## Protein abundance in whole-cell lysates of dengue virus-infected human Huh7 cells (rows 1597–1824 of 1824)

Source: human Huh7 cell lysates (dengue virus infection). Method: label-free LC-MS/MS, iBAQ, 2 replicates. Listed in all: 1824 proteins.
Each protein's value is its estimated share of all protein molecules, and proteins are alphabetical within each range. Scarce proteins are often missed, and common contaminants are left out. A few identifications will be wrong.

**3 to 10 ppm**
Protein AATF (AATF); ATP-binding cassette sub-family F member 1 (ABCF1); Glycogen debranching enzyme (AGL); E3 ubiquitin-protein ligase AMFR (AMFR); Annexin A9 (ANXA9); ATPase family AAA domain-containing protein 2 (ATAD2); ATPase family AAA domain-containing protein 3B (ATAD3B); Phospholipid-transporting ATPase VA (ATP10A/OPA1); Calcium-transporting ATPase type 2C member 1 (ATP2C1); BPTF-associated chromatin complex component 1 (BACC1); Tyrosine-protein kinase BAZ1B (BAZ1B); Bromodomain adjacent to zinc finger domain protein 2A (BAZ2A).
Bone morphogenetic protein 6 (BMP6); Cystathionine beta-synthase (CBS); Coiled-coil domain-containing protein 86 (CCDC86); Protein cholesin (CHLSN); Charged multivesicular body protein 4a (CHMP4A); Anamorsin (CIAPIN1); Cytoskeleton-associated protein 5 (CKAP5); Calmegin (CLGN); Cleavage and polyadenylation specificity factor subunit 1 (CPSF1); Cleavage and polyadenylation specificity factor subunit 2 (CPSF2); Catenin alpha-2 (CTNNA2); Cullin-4B (CUL4B).
Transmembrane ascorbate-dependent reductase CYB561 (CYB561); Dynactin subunit 1 (DCTN1); Probable ATP-dependent RNA helicase DDX27 (DDX27); ATP-dependent RNA helicase DDX50 (DDX50); ATP-dependent RNA helicase DDX54 (DDX54); Probable ATP-dependent RNA helicase DHX37 (DHX37); Putative ATP-dependent RNA helicase DHX57 (DHX57); Protein diaphanous homolog 1 (DIAPH1); H/ACA ribonucleoprotein complex subunit DKC1 (DKC1); Dystrophin (DMD); DnaJ homolog subfamily C member 7 (DNAJC7); Dedicator of cytokinesis protein 7 (DOCK7).
Dihydropyrimidinase-related protein 3 (DPYSL3); EF-hand calcium-binding domain-containing protein 5 (EFCAB5); Translation initiation factor eIF2B subunit delta (EIF2B4); Eukaryotic translation initiation factor 3 subunit J (EIF3J); Very long chain fatty acid elongase 3 (ELOVL3); ER membrane protein complex subunit 9 (EMC9/MRPL11); Band 4.1-like protein 5 (EPB41L5); Epiplakin (EPPK1); Endoplasmic reticulum metallopeptidase 1 (ERMP1); Peptidyl-prolyl cis-trans isomerase FKBP3 (FKBP3); Protein flightless-1 homolog (FLII); pre-rRNA 2'-O-ribose RNA methyltransferase FTSJ3 (FTSJ3).
Cyclin-G-associated kinase (GAK); H/ACA ribonucleoprotein complex subunit 1 (GAR1); Trifunctional purine biosynthetic protein adenosine-3 (GART); Golgi-specific brefeldin A-resistance guanine nucleotide exchange factor 1 (GBF1); Cytokine-like nuclear factor N-PAC (GLYR1); Golgi-associated PDZ and coiled-coil motif-containing protein (GOPC/MRPL47); Glycerol-3-phosphate acyltransferase 4 (GPAT4); Histone H1.10 (H1-10); Hexokinase-2 (HK2); Heat shock 70 kDa protein 4L (HSPA4L); Serine protease HTRA3 (HTRA3); E3 ubiquitin-protein ligase HUWE1 (HUWE1).
Insulin-degrading enzyme (IDE); Interleukin-18 (IL18); Importin-4 (IPO4); Ras GTPase-activating-like protein IQGAP2 (IQGAP2); Interferon regulatory factor 2-binding protein 2 (IRF2BP2/IRF2BPL); Immunity-related GTPase family Q protein (IRGQ); Laminin subunit gamma-1 (LAMC1); Low-density lipoprotein receptor (LDLR); Leucine-rich repeat flightless-interacting protein 1 (LRRFIP1); Major vault protein (MVP); Matrix remodeling-associated protein 8 (MXRA8); Unconventional myosin-VI (MYO6).
Nuclear cap-binding protein subunit 1 (NCBP1); Nck-associated protein 1 (NCKAP1); Nucleolar protein 9 (NOP9); Nuclear mitotic apparatus protein 1 (NUMA1); Nuclear pore complex protein Nup153 (NUP153); Nuclear pore membrane glycoprotein 210 (NUP210); Nuclear valosin-containing protein-like (NVL/BCAT2); Nuclear RNA export factor 1 (NXF1); Serine/threonine-protein kinase OSR1 (OXSR1); Prolyl 3-hydroxylase 2 (P3H2); Polyadenylate-binding protein 5 (PABPC5); p21-activated protein kinase-interacting protein 1 (PAK1IP1).
Programmed cell death protein 1 (PDCD1/PDK1); Protein RRP5 homolog (PDCD11); PDZ and LIM domain protein 7 (PDLIM7); Sister chromatid cohesion protein PDS5 homolog A (PDS5A); Phospholipase A-2-activating protein (PLAA); Ribonucleases P/MRP protein subunit POP1 (POP1); Peptidyl-prolyl cis-trans isomerase G (PPIG); Protein phosphatase 1G (PPM1G/INPPL1); Protein phosphatase 1 regulatory subunit 3A (PPP1R3A/PCK2); Protein regulator of cytokinesis 1 (PRC1); Interferon-inducible double-stranded RNA-dependent protein kinase activator A (PRKRA); Protein arginine N-methyltransferase 5 (PRMT5).
Protein PRRC2A (PRRC2A); Polypyrimidine tract-binding protein 2 (PTBP2); Pumilio homolog 3 (PUM3); Paxillin (PXN); RNA-binding protein 15 (RBM15); RNA-binding protein 34 (RBM34); Replication factor C subunit 5 (RFC5); RanBP2-like and GRIP domain-containing protein 3 (RGPD3/RGPD4/RGPD8/…); E3 ubiquitin-protein ligase RNF169 (RNF169); E3 ubiquitin-protein ligase RING2 (RNF2); Secernin-1 (SCRN1); Protein transport protein Sec16A (SEC16A).
Protein transport protein Sec24A (SEC24A); Selenide, water dikinase 1 (SEPHS1/NT5C2); Endophilin-B1 (SH3GLB1); Sodium- and chloride-dependent transporter XTRP3 (SLC6A20); SAFB-like transcription modulator (SLTM); Structural maintenance of chromosomes protein 1A (SMC1A); Structural maintenance of chromosomes flexible hinge domain-containing protein 1 (SMCHD1); SNW domain-containing protein 1 (SNW1); Signal recognition particle subunit SRP72 (SRP72); SRSF protein kinase 1 (SRPK1); Cohesin subunit SA-2 (STAG2); Spermatid perinuclear RNA-binding protein (STRBP).
SURP and G-patch domain-containing protein 2 (SUGP2); SUN domain-containing protein 2 (SUN2); Transcription elongation factor SPT5 (SUPT5H); Histone-lysine N-methyltransferase SUV39H1 (SUV39H1); Nesprin-1 (SYNE1); Transforming acidic coiled-coil-containing protein 3 (TACC3); Treacle protein (TCOF1); THO complex subunit 5 (THOC5); Tight junction protein 2 (TJP2); Transportin-3 (TNPO3); DNA topoisomerase 2-beta (TOP2B); Torsin-1A-interacting protein 2 (TOR1AIP2).
Targeting protein for Xklp2 (TPX2); Transcription intermediary factor 1-alpha (TRIM24); tRNA (guanine(27)-N(2))-dimethyltransferase (TRMT1L); Pre-rRNA-processing protein TSR1 homolog (TSR1); Regulator of nonsense transcripts 1 (UPF1); Ubiquitin carboxyl-terminal hydrolase 15 (USP15); Ubiquitin carboxyl-terminal hydrolase 7 (USP7); Utrophin (UTRN); WD repeat-containing protein 43 (WDR43); tRNA (34-2'-O)-methyltransferase regulator WDR6 (WDR6/TXNRD2); DNA repair protein XRCC1 (XRCC1); Y-box-binding protein 3 (YBX3).
YLP motif-containing protein 1 (YLPM1); Zinc finger protein 638 (ZNF638).

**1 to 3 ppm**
BAG family molecular chaperone regulator 3 (BAG3); Putative uncharacterized protein C19orf73 (C19orf73/MTPAP); Peripheral plasma membrane protein CASK (CASK); CLIP-associating protein 2 (CLASP2); Spliceosome-associated protein CWC15 homolog (CWC15); Pre-mRNA-splicing factor CWC22 homolog (CWC22); Probable ATP-dependent RNA helicase DDX52 (DDX52); Probable ATP-dependent RNA helicase DDX56 (DDX56); ATP-dependent RNA helicase DHX29 (DHX29); DnaJ homolog subfamily C member 13 (DNAJC13); Proteasome adapter and scaffold protein ECM29 (ECPAS); EH domain-containing protein 4 (EHD4); Exosome complex component 10 (EXOSC10); Exosome complex component RRP45 (EXOSC9); Constitutive coactivator of PPAR-gamma-like protein 1 (FAM120A); Gem-associated protein 4 (GEMIN4); Guanine nucleotide-binding protein subunit beta-like protein 1 (GNB1L); General transcription factor 3C polypeptide 1 (GTF3C1).
General transcription factor 3C polypeptide 3 (GTF3C3); General transcription factor 3C polypeptide 4 (GTF3C4); Integrator complex subunit 1 (INTS1); Kinesin-like protein KIF23 (KIF23); Importin subunit alpha-5 (KPNA1); Ladinin-1 (LAD1); Laminin subunit alpha-5 (LAMA5); La-related protein 4 (LARP4); Leucine-rich repeat and calponin homology domain-containing protein 4 (LRCH4); Prolow-density lipoprotein receptor-related protein 1 (LRP1); Leukotriene A-4 hydrolase (LTA4H); Lymphocyte antigen 75 (LY75/CD302); Microtubule-actin cross-linking factor 1, isoforms 1/2/3/4/5 (MACF1/B9D1); Microtubule-associated protein 1A (MAP1A); Midasin (MDN1); DNA mismatch repair protein Msh6 (MSH6); Nucleolar complex protein 2 homolog (NOC2L); Nucleolar complex protein 4 homolog (NOC4L).
Nucleolar protein 10 (NOL10); Ornithine decarboxylase antizyme 1 (OAZ1); Pericentriolar material 1 protein (PCM1); Pescadillo homolog (PES1); Plastin-1 (PLS1); DNA-directed RNA polymerase I subunit RPA34 (POLR1G); DNA-directed RNA polymerase II subunit RPB1 (POLR2A); 26S proteasome non-ATPase regulatory subunit 5 (PSMD5); Receptor expression-enhancing protein 5 (REEP5); Ribosome production factor 2 homolog (RPF2); Ras-related protein R-Ras2 (RRAS2); RRP12-like protein (RRP12); SWI/SNF-related matrix-associated actin-dependent regulator of chromatin subfamily A member 4 (SMARCA4); THO complex subunit 2 (THOC2); Tight junction protein 1 (TJP1); E3 ubiquitin-protein ligase TRIM71 (TRIM71); E3 ubiquitin-protein ligase TRIP12 (TRIP12); Translin (TSN).
E3 ubiquitin-protein ligase UBR4 (UBR4); Ubiquitin carboxyl-terminal hydrolase 9X (USP9X); Small subunit processome component 20 homolog (UTP20); Vacuolar protein sorting-associated protein 52 homolog (VPS52); YTH domain-containing family protein 2 (YTHDF2); Zinc finger CCHC domain-containing protein 3 (ZCCHC3); Zinc finger protein 281 (ZNF281); Zinc finger protein 787 (ZNF787); Centromere/kinetochore protein zw10 homolog (ZW10).

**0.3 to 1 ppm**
Probable ATP-dependent RNA helicase DDX49 (DDX49); Dual specificity protein phosphatase 9 (DUSP9); Golgin subfamily B member 1 (GOLGB1); La-related protein 4B (LARP4B); Proliferation marker protein Ki-67 (MKI67); Histone-lysine N-methyltransferase NSD2 (NSD2); Nucleoporin NUP188 (NUP188); DNA-directed RNA polymerase I subunit RPA1 (POLR1A); DNA-directed RNA polymerase I subunit RPA49 (POLR1E); Protein PRRC2C (PRRC2C); Telomere-associated protein RIF1 (RIF1); Transcription initiation factor TFIID subunit 4 (TAF4); THO complex subunit 1 (THOC1); E3 ubiquitin-protein ligase TRIM56 (TRIM56); Ubiquitin-like modifier-activating enzyme 6 (UBA6); E3 ubiquitin-protein ligase UBR5 (UBR5); Zinc finger RNA-binding protein (ZFR).

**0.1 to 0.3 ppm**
HEAT repeat-containing protein 1 (HEATR1); Titin (TTN).